RIMS3 – Regulating synaptic membrane exocytosis protein 3, Homo sapiens

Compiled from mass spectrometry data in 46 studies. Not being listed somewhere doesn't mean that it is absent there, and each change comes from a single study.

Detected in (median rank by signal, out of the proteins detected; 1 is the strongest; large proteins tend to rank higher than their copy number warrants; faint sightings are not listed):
• COR-L24 cells | no. 2000 of 8500 (1 study)
• iPSC-derived neural stem cells (Homo sapiens with Dengue virus) | no. 820 of 1500 (1 study)
• iPSC-derived neural stem cells | no. 850 of 1500 (1 study)
• iPSC-derived neural stem cells (Homo sapiens with Zika virus) | no. 870 of 1500 (1 study)
• brain | no. 1700 of 4300 (2 studies, 1200 to 2200)
• temporal cortex | no. 1800 of 4800 (2 studies, 1500 to 2200)
• prefrontal cortex | no. 2600 of 8500 (1 study)
• iPSC-derived dopaminergic neurons | no. 2700 of 8800 (1 study)
• cerebellum | no. 1800 of 3900 (1 study)
• sensorimotor cortex | no. 1900 of 3200 (1 study)
• middle temporal gyrus | no. 1900 of 3200 (1 study)
• motor cortex | no. 1900 of 3000 (1 study)
• parietal cortex | no. 2300 of 3700 (1 study)
• substantia nigra | no. 2900 of 5200 (1 study)
• white matter | no. 3000 of 5200 (2 studies, 2100 to 3900)
• iPSC-derived neurons | no. 3500 of 6900 (3 studies, 3000 to 4800)
• cerebral cortex | no. 3300 of 5600 (3 studies, 2000 to 3700)
• iPSC-derived midbrain dopaminergic neurons | no. 3800 of 6800 (2 studies, 3600 to 4000)
• NALM-6 cells | no. 4200 of 8100 (1 study)
• induced neurons | no. 4400 of 8700 (2 studies, 3300 to 5600)
• iPSC-derived neuronal cells | no. 4300 of 7600 (1 study)
• KCNR cells | no. 4900 of 8700 (1 study)
• SK-N-BE(2) cells | no. 4600 of 7600 (1 study)
• MAST109 cells | no. 5100 of 8700 (1 study)
• BE(2)-C cells | no. 5000 of 7400 (1 study)
• induced pluripotent stem cells | no. 5500 of 8800 (2 studies, 5400 to 5500)
• SH-SY5Y cells | no. 5500 of 8400 (4 studies, 4100 to 6000)
• K562 cells | no. 5500 of 8100 (1 study)
• HEK293 cells | no. 7500 of 11000 (1 study)

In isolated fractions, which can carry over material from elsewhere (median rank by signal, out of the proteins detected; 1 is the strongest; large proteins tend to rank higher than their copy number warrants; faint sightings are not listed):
• angular gyrus, sarkosyl-insoluble fraction | no. 1400 of 7500 (1 study)

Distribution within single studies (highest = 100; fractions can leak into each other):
• NALM-6 cells 100, ALL-PO cells 45, MN-60 cells 43, TANOUE cells 41, down to HPB-ALL cells 7
• COR-L24 cells 100, KYSE-270 cells 1

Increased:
• human neural stem cells differentiated in culture for 14 days vs human neural stem cells in culture | 14 days of differentiation (PBS) vs undifferentiated | quantified only in PBS (n=3)
• human HEK cells with inducible His-tagged SPG7 | doxycycline-induced SPG7 E409Q vs uninduced (DMSO) | 2.7x (n=5)
• human HEK293T cells | MLN4924 (2 µM, 6 h) vs DMSO | quantified only in MLN4924 6 h (n=3)
• human HEK293T cells | MLN4924 (2 µM, 24 h) vs DMSO | quantified only in MLN4924 24 h (n=3)
• H9 human embryonic stem cells differentiating into induced neurons by NGN2 induction | day 6 vs day 0 of neuronal differentiation | 1.3x (n=2)
• H9 human embryonic stem cells differentiating into induced neurons by NGN2 induction | day 8 vs day 0 of neuronal differentiation | 2x (n=2)
• H9 human embryonic stem cells differentiating into induced neurons by NGN2 induction | day 10 vs day 0 of neuronal differentiation | 3x (n=2)
• H9 human embryonic stem cells differentiating into induced neurons by NGN2 induction | day 12 vs day 0 of neuronal differentiation | 3.5x (n=2)
• human iPSC-derived cells carrying doxycycline-inducible NGN2, cultured feeder-free | day 7 of neuronal induction vs undifferentiated iPSCs | quantified only in Day 7 neurons (n=3)
• human iPSC-derived cells carrying doxycycline-inducible NGN2, cultured feeder-free | day 14 of neuronal induction vs undifferentiated iPSCs | quantified only in Day 14 neurons (n=3)
• human induced pluripotent stem cells 201B7 vs human dermal fibroblasts HDF1388 in culture | iPSC 201B7 vs parental dermal fibroblasts | quantified only in iPSC (n=3)
• human KOLF2.1J iPSCs differentiated into neurons in culture | day 7 of neuronal differentiation vs undifferentiated iPSCs | 7.1x (n=5)
• human KOLF2.1J iPSCs differentiated into neurons in culture | day 10 of neuronal differentiation vs undifferentiated iPSCs | 12x (n=5)
• human KOLF2.1J iPSCs differentiated into neurons in culture | day 14 of neuronal differentiation vs undifferentiated iPSCs | 17x (n=5)
• human KOLF2.1J iPSCs differentiated into neurons in culture | day 21 of neuronal differentiation vs undifferentiated iPSCs | 16x (n=5)
• human KOLF2.1J iPSCs differentiated into neurons in culture | day 28 of neuronal differentiation vs undifferentiated iPSCs | 20x (n=5)
• human LUHMES cells differentiated towards neurons in culture | day 15 of differentiation vs day 0, wild type | quantified only in WT day 15 (n=3)
• human NB1 neuroblastoma cells | ALKAL2 with lorlatinib vs ALKAL2 alone, 24 h | 1.3x (n=2)
• human SH-SY5Y neuroblastoma cells | differentiated vs undifferentiated, wild type | quantified only in Diff WT (n=3)

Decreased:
• H9 human embryonic stem cells differentiating into induced neurons by NGN2 induction | day 1 vs day 0 of neuronal differentiation | 1.4x (n=2)
• H9 human embryonic stem cells differentiating into induced neurons by NGN2 induction | day 4 vs day 0 of neuronal differentiation | 1.8x (n=2)
• early-stage non-small cell lung cancer tumours | squamous cell carcinoma vs adenocarcinoma | 1.4x (n=32)
• PMA-differentiated human THP-1 macrophages | heat-inactivated MVA (12 h) vs mock-infected (12 h) | 1.5x (n=2)

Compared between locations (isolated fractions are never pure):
• cortical brain tissue of healthy adult humans | isolated cerebral vessels vs bulk cortical tissue | 7x lower (n=4)

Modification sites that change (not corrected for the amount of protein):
• S297 phosphorylation (Q9UJD0): human SU-DHL-4 cells | additional 10% serum (10 min) vs untreated | 63x lower (n=4)